# Inulobiose

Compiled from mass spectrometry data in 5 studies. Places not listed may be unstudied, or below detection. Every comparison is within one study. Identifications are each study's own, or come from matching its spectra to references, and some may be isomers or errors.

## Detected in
- leaf (Arabidopsis thaliana) — 1 study
- blood plasma (Homo sapiens) — 1 study
- blood plasma (Mus musculus) — 1 study
- whole plant (Oryza sativa) — 1 study
- wine (Vitis vinifera) — 1 study